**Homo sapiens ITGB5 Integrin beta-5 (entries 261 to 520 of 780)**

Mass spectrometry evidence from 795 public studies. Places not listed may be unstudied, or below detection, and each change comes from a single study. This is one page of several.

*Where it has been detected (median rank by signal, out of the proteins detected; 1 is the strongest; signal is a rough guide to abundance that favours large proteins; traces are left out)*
- HT-1080 cells	rank 2300 of 5000 (5 studies, 770 to 2700)
- midbrain organoids	rank 2500 of 6300 (1 study)
- granulosa cells	rank 2200 of 4600 (1 study)
- RPTEC/TERT1 cells	rank 2000 of 4000 (1 study)
- prostate cancer organoids	rank 2700 of 7100 (1 study)
- KGN cells	rank 2000 of 4100 (3 studies, 940 to 2300)
- soleus muscle	rank 2400 of 5800 (1 study)
- HFFF2 cells (Homo sapiens with Human betaherpesvirus 5)	rank 2600 of 6800 (1 study)
- fibroblasts (Homo sapiens with Human betaherpesvirus 5)	rank 2700 of 6900 (1 study)
- lung	rank 2300 of 5300 (6 studies, 1200 to 4400)
- hESC-derived organoids	rank 2700 of 7200 (1 study)
- choroid plexus organoids	rank 2600 of 6300 (1 study)
- HMy2.C1R cells	rank 2800 of 7700 (1 study)
- kidney endothelial cells	rank 3000 of 8500 (1 study)
- H1299 cells	rank 2800 of 7500 (2 studies, 1600 to 4000)
- differentiated neurons	rank 1800 of 3200 (1 study)
- anterior lens capsule	rank 2400 of 5500 (1 study)
- metastatic pancreatic ductal adenocarcinoma tumor	rank 2700 of 7000 (1 study)
- U251 cells	rank 2700 of 6600 (2 studies, 2100 to 3200)
- lung tumor	rank 2200 of 4700 (5 studies, 800 to 3300)
- SW1463 cells	rank 3000 of 8600 (1 study)
- liver metastasis	rank 2700 of 7000 (1 study)
- colorectal tumor	rank 2600 of 6100 (3 studies, 1200 to 3600)
- stem cell-derived cerebral organoids	rank 2500 of 5600 (1 study)
- RCC4 cells	rank 2600 of 6300 (1 study)
- intestinal organoid monolayers (Homo sapiens with microbial community)	rank 2600 of 6300 (1 study)
- iPSC-derived cardiomyocyte differentiation culture	rank 2200 of 4400 (1 study)
- internal thoracic artery endothelial cells	rank 1800 of 3000 (1 study)
- HLE-B3 cells	rank 2300 of 4600 (1 study)
- H4 neuroglioma cells	rank 2000 of 3500 (1 study)
- KCNR cells	rank 3100 of 8700 (1 study)
- HUVEC	rank 2700 of 6500 (5 studies, 1300 to 3500)
- HCT-15 cells	rank 2600 of 5900 (2 studies, 1600 to 3500)
- fibroblasts (Homo sapiens with human cytomegalovirus)	rank 2700 of 6600 (1 study)
- MEL202 R625G-DEG cells	rank 3000 of 7900 (1 study)
- MAST109 cells	rank 3100 of 8700 (1 study)
- HBLAK cells	rank 1700 of 2400 (1 study)
- tumor pericytes	rank 2500 of 5600 (1 study)
- colon cancer cells	rank 2700 of 6100 (1 study)
- HepaRG cells	rank 1700 of 2400 (1 study)
- olfactory mucosa	rank 2000 of 3300 (1 study)
- thyroid gland	rank 2200 of 4100 (2 studies, 2000 to 2400)
- visceral adipose tissue	rank 1700 of 2500 (1 study)
- HEL92.1.7 cells	rank 2600 of 5800 (1 study)
- SK-BR-3 cells	rank 2600 of 5700 (2 studies, 1700 to 3500)
- PSN1 cells	rank 3300 of 8900 (1 study)
- cancer cell lines	rank 2800 of 6600 (1 study)
- dermal lymphatic endothelial cells	rank 2400 of 4600 (1 study)
- MDA-MB-415 cells	rank 2200 of 4000 (1 study)
- SK-OV-3 cells	rank 2400 of 4900 (2 studies, 2100 to 2800)
- dentate gyrus	rank 2500 of 4900 (1 study)
- BJ-5ta cells	rank 2800 of 6400 (1 study)
- HUVEC-CS cells	rank 2700 of 5900 (1 study)
- SNU-387 cells	rank 2800 of 6300 (2 studies, 1900 to 3700)
- Mast97 cells	rank 3300 of 8700 (1 study)
- gastric cancer cell lines	rank 3100 of 7500 (1 study)
- heart	rank 2300 of 4300 (2 studies, 2000 to 2700)
- OE33 cells	rank 2200 of 3700 (1 study)
- Huh-7 Lunet cells	rank 1800 of 2700 (1 study)
- cerebral organoids	rank 2600 of 5400 (3 studies, 2300 to 4900)
- A375 cells	rank 2800 of 6200 (9 studies, middle half 1900 to 3200)
- urothelial cells (Homo sapiens with BK polyomavirus)	rank 3100 of 7500 (1 study)
- trophectoderm stem cells	rank 2000 of 3000 (1 study)
- melanoma	rank 3100 of 7400 (2 studies, 2600 to 3600)
- cortical organoids	rank 2500 of 4900 (1 study)
- urothelial cells	rank 3100 of 7500 (1 study)
- luminal progenitor cells	rank 2800 of 5800 (1 study)
- LNCaP cells	rank 3400 of 8800 (1 study)
- HepG2 cells	rank 3100 of 7200 (15 studies, middle half 2000 to 3700)
- tumor	rank 2900 of 6200 (1 study)
- UPMD2 cells	rank 2000 of 3200 (1 study)
- pluripotent stem cells	rank 2700 of 5600 (1 study)
- kidney	rank 2500 of 4500 (3 studies, 1500 to 3100)
- HCT116 cells	rank 3000 of 6700 (18 studies, middle half 2200 to 3800)
- kidney tubulointerstitium	rank 3000 of 6800 (1 study)
- LM3 cells	rank 2700 of 5300 (1 study)
- left atrium	rank 2700 of 5300 (1 study)
- CuFi-5 cells	rank 2200 of 3700 (1 study)
- BT-474 cells	rank 3200 of 7700 (2 studies, 2600 to 3900)
- organotypic epidermis	rank 3000 of 6700 (1 study)
- BT40 cells	rank 2500 of 4600 (1 study)
- pancreatic tumor epithelium	rank 2100 of 3200 (1 study)
- VCaP cells	rank 2900 of 6300 (2 studies, 2400 to 3500)
- dermal microvascular endothelial cells	rank 3100 of 6700 (2 studies, 1800 to 4300)
- HFF-1 cells (Homo sapiens with Human betaherpesvirus 5)	rank 2700 of 5100 (1 study)
- H460 cells	rank 2100 of 3000 (1 study)
- DAOY cells	rank 2900 of 5900 (2 studies, 1700 to 4200)
- cerebellum	rank 2400 of 3900 (1 study)
- colorectal cancer organoids	rank 3100 of 6400 (1 study)
- limbal epithelial stem cells	rank 2500 of 4100 (1 study)
- NCI-H1568 cells	rank 3300 of 7200 (1 study)
- pancreatic neuroendocrine neoplasm	rank 3200 of 7000 (1 study)
- T47D cells	rank 3100 of 6400 (2 studies, 2700 to 3500)
- intestinal epithelial cell monolayers	rank 2900 of 5500 (1 study)
- neural stem cells	rank 3500 of 8400 (2 studies, 2200 to 4900)
- mesangial cells	rank 3200 of 6800 (1 study)
- MCF7 and T47D cells	rank 3300 of 7400 (1 study)
- K562 cells	rank 3400 of 7600 (4 studies, 1300 to 4800)
- SK-N-BE(2) cells	rank 3400 of 7600 (1 study)
- cultured breast cell line	rank 3200 of 6900 (1 study)
- right atrium	rank 2900 of 5200 (2 studies, 2600 to 3100)
- MDA-MB-468 cells	rank 3100 of 6200 (4 studies, 2000 to 3900)
- Jurkat cells	rank 3500 of 8000 (4 studies, 1900 to 5800)
- pancreatic duct-like organoids	rank 2800 of 5200 (2 studies, 1800 to 3900)
- A673 cells	rank 3100 of 5900 (2 studies, 2800 to 3300)
- pheochromocytoma cells	rank 2400 of 3600 (1 study)
- paraganglioma	rank 2300 of 3500 (1 study)
- colon	rank 3100 of 5800 (2 studies, 2800 to 3400)
- BT-549 cells	rank 3400 of 7200 (2 studies, 2600 to 4200)
- cerebral cortex	rank 3100 of 6100 (2 studies, 3000 to 3200)
- SH-SY5Y cells	rank 3800 of 9000 (6 studies, 2500 to 5000)
- SUM159PT cells	rank 3000 of 5600 (4 studies, 1100 to 4300)
- bronchial epithelial cells (Homo sapiens with Severe acute respiratory syndrome-related coronavirus)	rank 3000 of 5400 (1 study)
- HSMM-C3 cells	rank 2600 of 4100 (1 study)
- liver sinusoidal endothelial cells	rank 3400 of 6800 (1 study)
- peripheral blood leukemia cells	rank 3100 of 5600 (2 studies, 2600 to 3500)
- NT2-D1 cells	rank 2800 of 4800 (1 study)
- bronchial epithelial cells	rank 3000 of 5500 (1 study)
- head and neck squamous cell carcinoma tumor	rank 3900 of 9200 (1 study)
- ES-2 cells	rank 2800 of 4800 (1 study)
- colon mucosa	rank 2800 of 4600 (2 studies, 2700 to 2800)
- fibroblasts (Homo sapiens with Murine respirovirus)	rank 3500 of 7300 (1 study)
- keratinocytes	rank 2600 of 4100 (4 studies, 2300 to 2700)
- liver	rank 2900 of 4800 (12 studies, middle half 2200 to 3200)
- iPSC-derived retinal pigment epithelium	rank 3600 of 7600 (1 study)
- PC-3 cells	rank 3500 of 7000 (4 studies, 2600 to 5000)
- SW620 cells	rank 3500 of 7300 (2 studies, 2800 to 4300)
- adrenal gland	rank 3300 of 6300 (3 studies, 1800 to 3800)
- MCF-7 cells	rank 3400 of 6600 (17 studies, middle half 2800 to 4200)
- LPS141 cells	rank 3400 of 6600 (1 study)
- low-grade serous ovarian carcinoma cell lines	rank 3100 of 5500 (1 study)
- HaCaT cells	rank 3800 of 8400 (3 studies, 3300 to 4700)
- bronchial epithelial cells (Homo sapiens with Severe acute respiratory syndrome coronavirus 2)	rank 3100 of 5400 (1 study)
- pancreatic cancer cells	rank 3300 of 6300 (1 study)
- Huh7 cells (Homo sapiens with Severe acute respiratory syndrome coronavirus 2)	rank 3200 of 5900 (2 studies, 2500 to 3900)
- NCI-H929 cells	rank 3900 of 8500 (1 study)
- ERα-CALUX cells	rank 2900 of 4700 (1 study)
- SEM cells	rank 3800 of 8100 (1 study)
- iPSC-derived cardiac cells	rank 3500 of 6800 (1 study)
- dental pulp stem cells	rank 2800 of 4400 (1 study)
- colon organoids	rank 3700 of 7500 (1 study)
- osteosarcoma cells	rank 3600 of 7100 (1 study)
- MCF10A cells	rank 3700 of 7400 (3 studies, 2700 to 4400)
- SNU-C5 cells (Homo sapiens with Escherichia coli)	rank 4100 of 9100 (1 study)
- MIA PaCa-2 cells	rank 3600 of 6800 (3 studies, 2700 to 3700)
- SNU-C5 cells	rank 3800 of 8000 (1 study)
- RKO cells	rank 3700 of 7100 (2 studies, 2500 to 4800)
- MFM223 and MDA-MB-231 cells	rank 3600 of 6900 (1 study)
- myocardium	rank 3400 of 6000 (1 study)
- pleura	rank 3200 of 5500 (1 study)
- KM12SM cells	rank 3600 of 6700 (1 study)
- endothelial colony forming cells	rank 4000 of 8300 (1 study)
- pancreas	rank 3500 of 6300 (2 studies, 3100 to 3900)
- RPMI-8226 cells	rank 3400 of 6200 (2 studies, 2400 to 4500)
- Panc 10.05 cells	rank 3200 of 5500 (1 study)
- SCC13 cells	rank 2900 of 4400 (1 study)
- GSC456 glioblastoma stem cells	rank 3700 of 7000 (1 study)
- THP-1 cells (Homo sapiens with Semliki Forest virus)	rank 3100 of 4900 (1 study)
- 22Rv1 cells	rank 3200 of 5200 (5 studies, 1300 to 3700)
- RH36 cells	rank 2900 of 4300 (1 study)
- NB1 cells	rank 4100 of 8300 (2 studies, 3700 to 4500)
- medulloblastoma	rank 3900 of 7700 (2 studies, 3700 to 4200)
- high-grade glioma	rank 3100 of 4600 (1 study)
- D283 Med cells	rank 4400 of 9600 (1 study)
- SIG-M5 cells	rank 3500 of 5800 (1 study)
- HPAF-II cells	rank 3200 of 4900 (1 study)
- iPSC-derived neural cells	rank 4100 of 8300 (1 study)
- enteroids	rank 3600 of 6300 (1 study)
- DU145 cells	rank 3600 of 6200 (2 studies)
- K029A cells	rank 3800 of 6600 (1 study)
- H9 embryonic stem cells	rank 3100 of 4600 (1 study)
- HaCaT cells (Homo sapiens with Human alphaherpesvirus 1)	rank 3800 of 6600 (1 study)
- U-87 MG cells	rank 4200 of 7900 (2 studies, 3800 to 4600)
- transplanted colon organoids	rank 3800 of 6700 (1 study)
- medulloblastoma tumor	rank 4300 of 8300 (1 study)
- NCI-H660 cells	rank 4600 of 9500 (1 study)
- GAMG cells	rank 3900 of 7000 (2 studies, 3800 to 4000)
- SK-N-BE(2)-C cells	rank 3200 of 4700 (1 study)
- cholangiocytes	rank 4100 of 7500 (1 study)
- OPM-2 cells	rank 4300 of 8100 (1 study)
- HPAC cells	rank 3800 of 6100 (1 study)
- skin organoid epidermis	rank 4100 of 7100 (1 study)
- KM12C cells	rank 4000 of 6800 (1 study)
- LNCaP AI cells	rank 4000 of 6700 (1 study)
- LS1034 cells	rank 4400 of 7900 (1 study)
- JHOC-5 cells	rank 4100 of 6900 (2 studies, 3100 to 5100)
- TT cells	rank 4500 of 8100 (1 study)
- IGROV1 cells	rank 3600 of 5200 (1 study)
- kidney cortex	rank 4000 of 6200 (1 study)
- LX-2 cells	rank 4300 of 7300 (2 studies, 4300 to 4400)
- OV81.2 cells	rank 4300 of 7200 (1 study)
- OVCAR-8 cells	rank 4000 of 6000 (1 study)
- IMR-90 cells	rank 4400 of 7500 (1 study)
- LP-1 cells	rank 4600 of 8100 (1 study)
- SW1990 cells	rank 4300 of 7000 (1 study)
- EGI-1 cells	rank 4000 of 5800 (1 study)
- iPSC-derived myoblasts	rank 4000 of 5700 (1 study)
- HAP1 cells	rank 4400 of 7100 (6 studies, 3800 to 5700)
- colon goblet cells	rank 4400 of 6800 (1 study)
- TIG-3 cells	rank 4400 of 6700 (1 study)
- GP2d cells	rank 4500 of 6700 (1 study)
- 293T cells	rank 4900 of 7600 (1 study)
- 293T cells (Homo sapiens with Severe acute respiratory syndrome coronavirus 2)	rank 4900 of 7600 (1 study)
- HEK293 cells	rank 5100 of 8200 (5 studies, 3700 to 6100)
- white matter	rank 4700 of 6900 (1 study)
- Merkel cell carcinoma xenograft tumor (Homo sapiens with Mus musculus)	rank 6400 of 11000 (1 study)

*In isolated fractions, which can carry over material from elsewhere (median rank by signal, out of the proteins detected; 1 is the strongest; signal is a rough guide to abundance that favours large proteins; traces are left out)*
- pancreatic stellate cells, cell surface	rank 11 of 1800 (1 study)
- pancreatic cancer cell lines, cell surface	rank 42 of 3600 (1 study)
- PANC-1 cells, cell surface	rank 40 of 1400 (1 study)
- HF-TERT fibroblasts, cell surface (Homo sapiens with human cytomegalovirus)	rank 45 of 1700 (1 study)
- HFFF-TERT fibroblasts, cell surface	rank 98 of 1900 (2 studies, 88 to 110)
- SEM cells, cell surface	rank 110 of 2400 (1 study)
- MIA PaCa-2 cells, cell surface	rank 92 of 1300 (1 study)
- HaCaT cells, cell surface	rank 88 of 1100 (1 study)
- iPSC-derived astrocytes, extracellular vesicles	rank 180 of 3600 (1 study)
- glioma cells, extracellular vesicles	rank 100 of 980 (1 study)
- iPSC-derived astrocytes, extracellular vesicles (Homo sapiens with JC polyomavirus)	rank 240 of 3600 (1 study)
- dermal fibroblasts, microfibrils	rank 69 of 270 (1 study)
- A549 cells, early endosomes (Homo sapiens with Influenza A virus)	rank 380 of 7400 (1 study)
- skin, amyloid fibril extract	rank 200 of 1900 (1 study)
- trophectoderm stem cells, extracellular vesicles	rank 220 of 2300 (1 study)
- metastatic melanoma tissue, extracellular vesicles	rank 370 of 6000 (1 study)
- kidney organoids, cell surface	rank 88 of 350 (1 study)
- OVCAR-8 cells, cell surface	rank 170 of 1300 (1 study)
- PANC-1 cells, extracellular vesicles	rank 240 of 2500 (1 study)
- SK-N-AS cells, plasma membrane	rank 320 of 4400 (1 study)
- SW480 cells, extracellular vesicles	rank 200 of 1600 (2 studies, 160 to 240)
- A549 cells, late endosomes (Homo sapiens with Influenza A virus)	rank 440 of 7200 (1 study)
- placental mesenchymal stromal cells, extracellular vesicles	rank 160 of 880 (1 study)
- COLO 205 cells, extracellular vesicles	rank 240 of 2100 (1 study)
- ARPE-19 cells, early endosomes	rank 270 of 2600 (1 study)
- N/TERT keratinocytes, cell surface	rank 290 of 2800 (1 study)
- RPMI 8226 cells, cell surface	rank 300 of 2900 (2 studies, 290 to 310)
- LAPC-4 cells, extracellular vesicles	rank 430 of 5600 (1 study)
- MDA-MB-231 cells, extracellular vesicles	rank 230 of 1500 (4 studies, 140 to 470)
- carotid atherosclerotic plaque, extracellular vesicles	rank 190 of 980 (2 studies, 160 to 210)
- T128 cells, cell surface	rank 330 of 2800 (1 study)
- ARH-77 cells, cell surface	rank 320 of 2500 (1 study)
- THP-1 macrophages, lipid droplets	rank 260 of 1600 (1 study)
- aortic valve, extracellular vesicles	rank 200 of 900 (1 study)
- trophectoderm stem cells, cell surface	rank 220 of 1000 (1 study)
- myeloma cell lines, cell surface	rank 200 of 850 (1 study)
- ASC52telo cells, extracellular vesicles	rank 430 of 3700 (1 study)
- PNT2 cells, membranes	rank 400 of 3000 (1 study)
- MCF10A cells, extracellular vesicles	rank 240 of 1000 (1 study)
- NLF cells, plasma membrane	rank 490 of 4300 (1 study)
- glioblastoma cells, mitochondria-associated membranes	rank 650 of 7500 (1 study)
- HT-29 cells, extracellular vesicles	rank 390 of 2300 (1 study)
- engineered vascular tissue, soluble extract	rank 730 of 8100 (1 study)
- cardiac progenitor cells, extracellular vesicles	rank 270 of 1100 (1 study)
- ARPE-19 cells, late endosomes	rank 400 of 2400 (1 study)
- T24 cells, extracellular matrix	rank 250 of 880 (1 study)
- HepG2 cells, mitochondria	rank 340 of 1700 (1 study)
- HCT116 cells, membranes	rank 520 of 3800 (1 study)
- neuroblastoma xenograft, plasma membrane	rank 580 of 4400 (1 study)
- plasma cells, cell surface	rank 520 of 3500 (1 study)
- lung, extracellular vesicles	rank 390 of 1800 (1 study)
- NBL-S cells, plasma membrane	rank 660 of 4800 (1 study)
- pancreatic cancer cell lines, culture medium	rank 410 of 1800 (1 study)
- vascular smooth muscle cells, extracellular vesicles	rank 620 of 3900 (1 study)